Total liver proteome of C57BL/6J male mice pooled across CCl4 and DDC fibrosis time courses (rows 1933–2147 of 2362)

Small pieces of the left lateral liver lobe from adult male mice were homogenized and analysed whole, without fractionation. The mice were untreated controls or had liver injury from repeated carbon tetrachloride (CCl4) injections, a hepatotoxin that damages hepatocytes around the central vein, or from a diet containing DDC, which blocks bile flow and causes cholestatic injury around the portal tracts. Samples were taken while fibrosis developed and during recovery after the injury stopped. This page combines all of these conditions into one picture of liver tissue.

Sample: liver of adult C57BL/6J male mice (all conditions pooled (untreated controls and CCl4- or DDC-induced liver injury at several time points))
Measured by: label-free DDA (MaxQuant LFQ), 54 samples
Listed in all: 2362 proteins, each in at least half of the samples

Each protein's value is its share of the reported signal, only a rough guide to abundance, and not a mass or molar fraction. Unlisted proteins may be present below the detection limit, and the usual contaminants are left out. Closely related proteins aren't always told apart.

| Rank | Gene | Protein | Amount (ppm) | Seen in |
| --- | --- | --- | --- | --- |
| 1933 | Eif1a | Eukaryotic translation initiation factor 1A | 9.6 | 39/54 |
| 1934 | Nckap1 | Nck-associated protein 1 | 9.5 | 44/54 |
| 1935 | Mapk3 | Mitogen-activated protein kinase 3 | 9.5 | 40/54 |
| 1936 | Ssrp1 | FACT complex subunit SSRP1 | 9.5 | 48/54 |
| 1937 | Bcl2l13 | Bcl-2-like protein 13 | 9.5 | 46/54 |
| 1938 | Supt16h | FACT complex subunit SPT16 | 9.5 | 48/54 |
| 1939 | Ccar2 | Cell cycle and apoptosis regulator protein 2 | 9.4 | 52/54 |
| 1940 | Clint1 | Clathrin interactor 1 | 9.4 | 54/54 |
| 1941 | Man2c1 | Alpha-mannosidase 2C1 | 9.4 | 43/54 |
| 1942 | Emc7 | Endoplasmic reticulum membrane protein complex subunit 7 | 9.4 | 34/54 |
| 1943 | Abhd3 | Phospholipase ABHD3 | 9.4 | 32/54 |
| 1944 | Sdr39u1 | Epimerase family protein SDR39U1 | 9.3 | 46/54 |
| 1945 | Slc4a1 | Band 3 anion transport protein | 9.3 | 42/54 |
| 1946 | Uap1 | UDP-N-acetylhexosamine pyrophosphorylase | 9.3 | 48/54 |
| 1947 | Mpdu1 | Mannose-P-dolichol utilization defect 1 protein | 9.3 | 38/54 |
| 1948 | Casp6 | Caspase-6 | 9.2 | 46/54 |
| 1949 | Sdf2l1 | Stromal cell-derived factor 2-like protein 1 | 9.2 | 30/54 |
| 1950 | Ncstn | Nicastrin | 9.2 | 51/54 |
| 1951 | Mrps34 | Small ribosomal subunit protein mS34 | 9.2 | 53/54 |
| 1952 | Alg5 | Dolichyl-phosphate beta-glucosyltransferase | 9.1 | 37/54 |
| 1953 | Pdk1 | [Pyruvate dehydrogenase (acetyl-transferring)] kinase isozyme 1, mitochondrial | 9 | 42/54 |
| 1954 | Eif2b2 | Translation initiation factor eIF2B subunit beta | 9 | 41/54 |
| 1955 | Mrpl4 | Large ribosomal subunit protein uL4m | 9 | 32/54 |
| 1956 | Fkbp3 | Peptidyl-prolyl cis-trans isomerase FKBP3 | 9 | 44/54 |
| 1957 | Mtor | Serine/threonine-protein kinase mTOR | 9 | 51/54 |
| 1958 | Ggact | Gamma-glutamylaminecyclotransferase | 9 | 40/54 |
| 1959 | Pex3 | Peroxisomal biogenesis factor 3 | 8.9 | 41/54 |
| 1960 | Gnaq | Guanine nucleotide-binding protein G(q) subunit alpha | 8.9 | 52/54 |
| 1961 | Ube2k | Ubiquitin-conjugating enzyme E2 K | 8.9 | 45/54 |
| 1962 | Acox3 | Peroxisomal acyl-coenzyme A oxidase 3 | 8.9 | 51/54 |
| 1963 | Dpp9 | Dipeptidyl peptidase 9 | 8.9 | 46/54 |
| 1964 | Fbxo6 | F-box only protein 6 | 8.8 | 47/54 |
| 1965 | Abcb10 | ATP-binding cassette sub-family B member 10, mitochondrial | 8.8 | 48/54 |
| 1966 | Osbpl8 | Oxysterol-binding protein-related protein 8 | 8.8 | 51/54 |
| 1967 | Cybb | NADPH oxidase 2 | 8.8 | 37/54 |
| 1968 | Agk | Acylglycerol kinase, mitochondrial | 8.8 | 30/54 |
| 1969 | Mrpl19 | Large ribosomal subunit protein bL19m | 8.7 | 45/54 |
| 1970 | C2cd2 | C2 domain-containing protein 2 | 8.7 | 45/54 |
| 1971 | Slc38a4 | Sodium-coupled neutral amino acid transporter 4 | 8.7 | 40/54 |
| 1972 | Serpind1 | Heparin cofactor 2 | 8.7 | 49/54 |
| 1973 | Mrpl45 | Large ribosomal subunit protein mL45 | 8.7 | 32/54 |
| 1974 | Psme4 | Proteasome activator complex subunit 4 | 8.7 | 46/54 |
| 1975 | Carhsp1 | Calcium-regulated heat stable protein 1 | 8.7 | 31/54 |
| 1976 | Mvd | Diphosphomevalonate decarboxylase | 8.6 | 36/54 |
| 1977 | Mospd2 | Motile sperm domain-containing protein 2 | 8.6 | 46/54 |
| 1978 | Dctn4 | Dynactin subunit 4 | 8.6 | 38/54 |
| 1979 | Nme3 | Nucleoside diphosphate kinase 3 | 8.6 | 38/54 |
| 1980 | Tfam | Transcription factor A, mitochondrial | 8.6 | 40/54 |
| 1981 | Ppm1f | Protein phosphatase 1F | 8.6 | 38/54 |
| 1982 | C8b | Complement component C8 beta chain | 8.5 | 37/54 |
| 1983 | Srrm2 | Serine/arginine repetitive matrix protein 2 | 8.5 | 44/54 |
| 1984 | Mrpl38 | Large ribosomal subunit protein mL38 | 8.5 | 46/54 |
| 1985 | Tor1aip1 | Torsin-1A-interacting protein 1 | 8.5 | 47/54 |
| 1986 | F11r | Junctional adhesion molecule A | 8.4 | 31/54 |
| 1987 | Thop1 | Thimet oligopeptidase | 8.4 | 53/54 |
| 1988 | Ssbp1 | Single-stranded DNA-binding protein, mitochondrial | 8.4 | 42/54 |
| 1989 | Kras | GTPase KRas | 8.4 | 34/54 |
| 1990 | Dync1li1 | Cytoplasmic dynein 1 light intermediate chain 1 | 8.4 | 49/54 |
| 1991 | Puf60 | Poly(U)-binding-splicing factor PUF60 | 8.4 | 36/54 |
| 1992 | Ppp5c | Serine/threonine-protein phosphatase 5 | 8.4 | 49/54 |
| 1993 | Hspb1 | Heat shock protein beta-1 | 8.3 | 34/54 |
| 1994 | Mfn2 | Mitofusin-2 | 8.3 | 43/54 |
| 1995 | Epx | Eosinophil peroxidase | 8.3 | 29/54 |
| 1996 | Snap47 | Synaptosomal-associated protein 47 | 8.3 | 40/54 |
| 1997 | Adpgk | ADP-dependent glucokinase | 8.2 | 51/54 |
| 1998 | Lbr | Delta(14)-sterol reductase LBR | 8.2 | 44/54 |
| 1999 | Parp1 | Poly [ADP-ribose] polymerase 1 | 8.2 | 49/54 |
| 2000 | Hcfc1 | Host cell factor 1 | 8.2 | 49/54 |
| 2001 | Tmem19 | Transmembrane protein 19 | 8.2 | 33/54 |
| 2002 | Snx9 | Sorting nexin-9 | 8.2 | 45/54 |
| 2003 | Trim28 | Transcription intermediary factor 1-beta | 8.1 | 46/54 |
| 2004 | Tysnd1 | Peroxisomal leader peptide-processing protease | 8.1 | 51/54 |
| 2005 | Tefm | Transcription elongation factor, mitochondrial | 8.1 | 44/54 |
| 2006 | Luc7l2 | Putative RNA-binding protein Luc7-like 2 | 8.1 | 47/54 |
| 2007 | Camk2d | Calcium/calmodulin-dependent protein kinase type II subunit delta | 8.1 | 44/54 |
| 2008 | Fmo2 | Dimethylaniline monooxygenase [N-oxide-forming] 2 | 8.1 | 36/54 |
| 2009 | Comtd1 | Catechol O-methyltransferase domain-containing protein 1 | 8 | 48/54 |
| 2010 | Lmf2 | Lipase maturation factor 2 | 8 | 35/54 |
| 2011 | H2-Ab1 | H-2 class II histocompatibility antigen, A beta chain | 8 | 44/54 |
| 2012 | Nae1 | NEDD8-activating enzyme E1 regulatory subunit | 8 | 42/54 |
| 2013 | Pef1 | Peflin | 8 | 41/54 |
| 2014 | Parp3 | Protein mono-ADP-ribosyltransferase PARP3 | 7.9 | 35/54 |
| 2015 | Babam2 | BRISC and BRCA1-A complex member 2 | 7.9 | 36/54 |
| 2016 | Mta2 | Metastasis-associated protein MTA2 | 7.9 | 48/54 |
| 2017 | Fuom | Fucose mutarotase | 7.9 | 44/54 |
| 2018 | Pdap1 | 28 kDa heat- and acid-stable phosphoprotein | 7.9 | 34/54 |
| 2019 | Dbnl | Drebrin-like protein | 7.9 | 45/54 |
| 2020 | Macf1 | Microtubule-actin cross-linking factor 1, isoforms 1/2/3/4 | 7.8 | 47/54 |
| 2021 | Ero1a | ERO1-like protein alpha | 7.8 | 51/54 |
| 2022 | Bcs1l | Mitochondrial chaperone BCS1 | 7.8 | 42/54 |
| 2023 | Sirt5 | NAD-dependent protein deacylase sirtuin-5, mitochondrial | 7.8 | 40/54 |
| 2024 | Cyp4a10 | Cytochrome P450 4A10 | 7.8 | 32/54 |
| 2025 | Washc5 | WASH complex subunit 5 | 7.8 | 46/54 |
| 2026 | Sirt3 | NAD-dependent protein deacetylase sirtuin-3 | 7.8 | 48/54 |
| 2027 | Dguok | Deoxyguanosine kinase, mitochondrial | 7.8 | 31/54 |
| 2028 | Erp29 | Endoplasmic reticulum resident protein 29 | 7.8 | 39/54 |
| 2029 | Plbd1 | Phospholipase B-like 1 | 7.7 | 31/54 |
| 2030 | Slco1a1 | Solute carrier organic anion transporter family member 1A1 | 7.7 | 36/54 |
| 2031 | Eps15 | Epidermal growth factor receptor substrate 15 | 7.7 | 46/54 |
| 2032 | Mpv17 | Mitochondrial inner membrane protein Mpv17 | 7.6 | 33/54 |
| 2033 | Ermp1 | Endoplasmic reticulum metallopeptidase 1 | 7.6 | 39/54 |
| 2034 | Cops7a | COP9 signalosome complex subunit 7a | 7.6 | 48/54 |
| 2035 | Ppme1 | Protein phosphatase methylesterase 1 | 7.5 | 37/54 |
| 2036 | Ngp | Neutrophilic granule protein | 7.5 | 30/54 |
| 2037 | Glg1 | Golgi apparatus protein 1 | 7.5 | 41/54 |
| 2038 | Ddrgk1 | DDRGK domain-containing protein 1 | 7.5 | 53/54 |
| 2039 | Abhd6 | Monoacylglycerol lipase ABHD6 | 7.5 | 41/54 |
| 2040 | Pex16 | Peroxisomal membrane protein PEX16 | 7.5 | 44/54 |
| 2041 | Srrm1 | Serine/arginine repetitive matrix protein 1 | 7.4 | 45/54 |
| 2042 | Cops2 | COP9 signalosome complex subunit 2 | 7.4 | 34/54 |
| 2043 | Npc1 | NPC intracellular cholesterol transporter 1 | 7.4 | 37/54 |
| 2044 | Plscr1 | Phospholipid scramblase 1 | 7.4 | 32/54 |
| 2045 | Denr | Density-regulated protein | 7.4 | 51/54 |
| 2046 | Cfi | Complement factor I | 7.4 | 34/54 |
| 2047 | Pacsin3 | Protein kinase C and casein kinase II substrate protein 3 | 7.4 | 33/54 |
| 2048 | Mocs3 | Adenylyltransferase and sulfurtransferase MOCS3 | 7.4 | 36/54 |
| 2049 | Mrps17 | Small ribosomal subunit protein uS17m | 7.3 | 35/54 |
| 2050 | Iba57 | Iron-sulfur cluster assembly factor IBA57, mitochondrial | 7.3 | 27/54 |
| 2051 | Abcf2 | ATP-binding cassette sub-family F member 2 | 7.3 | 34/54 |
| 2052 | Dpt | Dermatopontin | 7.3 | 31/54 |
| 2053 | Birc6 | Dual E2 ubiquitin-conjugating enzyme/E3 ubiquitin-protein ligase BIRC6 | 7.3 | 50/54 |
| 2054 | Ptgs1 | Prostaglandin G/H synthase 1 | 7.3 | 53/54 |
| 2055 | Epb41l1 | Band 4.1-like protein 1 | 7.3 | 35/54 |
| 2056 | Map2k3 | Dual specificity mitogen-activated protein kinase kinase 3 | 7.3 | 49/54 |
| 2057 | Nherf1 | Na(+)/H(+) exchange regulatory cofactor NHE-RF1 | 7.3 | 39/54 |
| 2058 | Fbln1 | Fibulin-1 | 7.2 | 35/54 |
| 2059 | Pafah1b2 | Platelet-activating factor acetylhydrolase IB subunit alpha2 | 7.2 | 38/54 |
| 2060 | Sarnp | SAP domain-containing ribonucleoprotein | 7.2 | 37/54 |
| 2061 | Akap1 | A-kinase anchor protein 1, mitochondrial | 7.2 | 35/54 |
| 2062 | Slc29a1 | Equilibrative nucleoside transporter 1 | 7.2 | 45/54 |
| 2063 | Elob | Elongin-B | 7.2 | 40/54 |
| 2064 | Atp5mc3 | ATP synthase F(0) complex subunit C3, mitochondrial | 7.2 | 29/54 |
| 2065 | Sqle | Squalene monooxygenase | 7.1 | 34/54 |
| 2066 | Lama5 | Laminin subunit alpha-5 | 7.1 | 46/54 |
| 2067 | Ipo9 | Importin-9 | 7.1 | 47/54 |
| 2068 | Aarsd1 | Alanyl-tRNA editing protein Aarsd1 | 7 | 40/54 |
| 2069 | Itpr2 | Inositol 1,4,5-trisphosphate-gated calcium channel ITPR2 | 7 | 48/54 |
| 2070 | Dlg1 | Disks large homolog 1 | 7 | 44/54 |
| 2071 | Os9 | Protein OS-9 | 7 | 33/54 |
| 2072 | Idnk | Probable gluconokinase | 7 | 41/54 |
| 2073 | Palld | Palladin | 7 | 48/54 |
| 2074 | Aup1 | Lipid droplet-regulating VLDL assembly factor AUP1 | 7 | 30/54 |
| 2075 | Mrpl10 | Large ribosomal subunit protein uL10m | 7 | 46/54 |
| 2076 | Mcu | Calcium uniporter protein, mitochondrial | 7 | 38/54 |
| 2077 | Srsf6 | Serine/arginine-rich splicing factor 6 | 6.9 | 51/54 |
| 2078 | Cox7c | Cytochrome c oxidase subunit 7C, mitochondrial | 6.9 | 27/54 |
| 2079 | Slc22a1 | Solute carrier family 22 member 1 | 6.9 | 34/54 |
| 2080 | Spag9 | C-Jun-amino-terminal kinase-interacting protein 4 | 6.9 | 46/54 |
| 2081 | Ppif | Peptidyl-prolyl cis-trans isomerase F, mitochondrial | 6.9 | 41/54 |
| 2082 | Nap1l4 | Nucleosome assembly protein 1-like 4 | 6.9 | 48/54 |
| 2083 | Farp2 | FERM, ARHGEF and pleckstrin domain-containing protein 2 | 6.9 | 37/54 |
| 2084 | Usp15 | Ubiquitin carboxyl-terminal hydrolase 15 | 6.9 | 51/54 |
| 2085 | Taok3 | Serine/threonine-protein kinase TAO3 | 6.8 | 43/54 |
| 2086 | Nlrx1 | NLR family member X1 | 6.8 | 38/54 |
| 2087 | Hax1 | HCLS1-associated protein X-1 | 6.8 | 47/54 |
| 2088 | Micos13 | MICOS complex subunit MIC13 | 6.8 | 32/54 |
| 2089 | Cast | Calpastatin | 6.7 | 41/54 |
| 2090 | Stxbp3 | Syntaxin-binding protein 3 | 6.7 | 48/54 |
| 2091 | Fkbp5 | Peptidyl-prolyl cis-trans isomerase FKBP5 | 6.7 | 49/54 |
| 2092 | Inhca | Inhibitor of carbonic anhydrase | 6.6 | 35/54 |
| 2093 | Ogn | Mimecan | 6.6 | 47/54 |
| 2094 | Tor1aip2 | Torsin-1A-interacting protein 2 | 6.5 | 30/54 |
| 2095 | Stab2 | Stabilin-2 | 6.5 | 39/54 |
| 2096 | Xpo7 | Exportin-7 | 6.5 | 36/54 |
| 2097 | Itih3 | Inter-alpha-trypsin inhibitor heavy chain H3 | 6.5 | 34/54 |
| 2098 | Mrps22 | Small ribosomal subunit protein mS22 | 6.5 | 36/54 |
| 2099 | Vps36 | Vacuolar protein-sorting-associated protein 36 | 6.5 | 37/54 |
| 2100 | Gltpd2 | Glycolipid transfer protein domain-containing protein 2 | 6.5 | 45/54 |
| 2101 | Trim25 | E3 ubiquitin/ISG15 ligase TRIM25 | 6.4 | 42/54 |
| 2102 | Pfkm | ATP-dependent 6-phosphofructokinase, muscle type | 6.4 | 34/54 |
| 2103 | Cryzl1 | Quinone oxidoreductase-like protein 1 | 6.4 | 38/54 |
| 2104 | Mrps23 | Small ribosomal subunit protein mS23 | 6.4 | 37/54 |
| 2105 | Uba2 | SUMO-activating enzyme subunit 2 | 6.4 | 37/54 |
| 2106 | Vamp3 | Vesicle-associated membrane protein 3 | 6.4 | 35/54 |
| 2107 | Fkbp11 | Peptidyl-prolyl cis-trans isomerase FKBP11 | 6.4 | 27/54 |
| 2108 | Sub1 | Activated RNA polymerase II transcriptional coactivator p15 | 6.4 | 33/54 |
| 2109 | Kpna4 | Importin subunit alpha-3 | 6.4 | 37/54 |
| 2110 | Araf | Serine/threonine-protein kinase A-Raf | 6.3 | 45/54 |
| 2111 | Ptpn11 | Tyrosine-protein phosphatase non-receptor type 11 | 6.3 | 39/54 |
| 2112 | Lamb2 | Laminin subunit beta-2 | 6.3 | 36/54 |
| 2113 | Ewsr1 | RNA-binding protein EWS | 6.3 | 34/54 |
| 2114 | Nfia | Nuclear factor 1 A-type | 6.3 | 42/54 |
| 2115 | Ago2 | Protein argonaute-2 | 6.3 | 45/54 |
| 2116 | Vps26c | Vacuolar protein sorting-associated protein 26C | 6.2 | 40/54 |
| 2117 | Mipep | Mitochondrial intermediate peptidase | 6.2 | 36/54 |
| 2118 | Srrt | Serrate RNA effector molecule homolog | 6.2 | 43/54 |
| 2119 | Mtfp1 | Mitochondrial fission process protein 1 | 6.2 | 34/54 |
| 2120 | Snrpa1 | U2 small nuclear ribonucleoprotein A' | 6.2 | 41/54 |
| 2121 | Efhd2 | EF-hand domain-containing protein D2 | 6.2 | 42/54 |
| 2122 | Ptgis | Prostacyclin synthase | 6.2 | 30/54 |
| 2123 | Slc25a25 | Mitochondrial adenyl nucleotide antiporter SLC25A25 | 6.1 | 34/54 |
| 2124 | Pik3r4 | Phosphoinositide 3-kinase regulatory subunit 4 | 6.1 | 27/54 |
| 2125 | Nipsnap2 | Protein NipSnap homolog 2 | 6.1 | 33/54 |
| 2126 | Ninj1 | Ninjurin-1 | 6.1 | 37/54 |
| 2127 | Vac14 | Protein VAC14 homolog | 6 | 48/54 |
| 2128 | Hdac2 | Histone deacetylase 2 | 6 | 38/54 |
| 2129 | Lrrc47 | Leucine-rich repeat-containing protein 47 | 6 | 46/54 |
| 2130 | Abraxas2 | BRISC complex subunit Abraxas 2 | 6 | 39/54 |
| 2131 | Aifm2 | Ferroptosis suppressor protein 1 | 6 | 27/54 |
| 2132 | Fdx1 | Adrenodoxin, mitochondrial | 6 | 44/54 |
| 2133 | Dhx29 | ATP-dependent RNA helicase DHX29 | 6 | 40/54 |
| 2134 | Hk3 | Hexokinase-3 | 6 | 31/54 |
| 2135 | Nif3l1 | NIF3-like protein 1 | 6 | 39/54 |
| 2136 | Mapk14 | Mitogen-activated protein kinase 14 | 5.9 | 34/54 |
| 2137 | Scyl2 | SCY1-like protein 2 | 5.9 | 30/54 |
| 2138 | Armc1 | Armadillo repeat-containing protein 1 | 5.9 | 31/54 |
| 2139 | Ube4a | Ubiquitin conjugation factor E4 A | 5.9 | 28/54 |
| 2140 | Itgb2 | Integrin beta-2 | 5.9 | 28/54 |
| 2141 | Gatd1 | Glutamine amidotransferase-like class 1 domain-containing protein 1 | 5.9 | 40/54 |
| 2142 | Rangap1 | Ran GTPase-activating protein 1 | 5.9 | 40/54 |
| 2143 | Mrpl28 | Large ribosomal subunit protein bL28m | 5.9 | 41/54 |
| 2144 | Pds5b | Sister chromatid cohesion protein PDS5 homolog B | 5.9 | 38/54 |
| 2145 | Trnt1 | CCA tRNA nucleotidyltransferase 1, mitochondrial | 5.9 | 28/54 |
| 2146 | Tfrc | Transferrin receptor protein 1 | 5.9 | 39/54 |
| 2147 | Usp7 | Ubiquitin carboxyl-terminal hydrolase 7 | 5.9 | 40/54 |